## Tnni3k Serine/threonine-protein kinase TNNI3K, Mus musculus [Q5GIG6]

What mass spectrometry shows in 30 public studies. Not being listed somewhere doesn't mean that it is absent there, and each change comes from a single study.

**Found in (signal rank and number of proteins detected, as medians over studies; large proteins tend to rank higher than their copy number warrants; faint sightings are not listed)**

heart left ventricle: #920 of 5000 (3 studies, 870 to 1100)
left atrium: #1400 of 5300 (2 studies, 1300 to 1600)
right atrium: #1600 of 5500 (2 studies, 1400 to 1700)
right ventricle: #1600 of 4900 (3 studies, 1200 to 1800)
left ventricle: #1800 of 4900 (4 studies, 1300 to 2100)
cardiomyocytes: #2200 of 5800 (2 studies, 1600 to 2800)
heart: #2200 of 4700 (17 studies, middle half 1800 to 2400)
cardiac outflow tract: #4200 of 6200 (1 study)

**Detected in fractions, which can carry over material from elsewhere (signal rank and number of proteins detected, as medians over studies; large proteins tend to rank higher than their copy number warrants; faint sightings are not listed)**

heart, decellularized extracellular matrix: #770 of 2600 (1 study)

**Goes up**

macrophages differentiated in culture from mouse Hoxb8 progenitors with M-CSF | LPS (100 ng/ml, 24 h) vs untrained | 1.7× (n=4)

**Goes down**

heart tissue of mice | heterozygous Chchd10 mutant knock-in vs wild type | 1.5× (n=4)
hearts of mice | AAV wild-type Rbm20 vs PBS, in wild-type mice | 1.3× (n=4)
right ventricle of mice | Pkp2 conditional knockout vs control | 1.5× (n=5)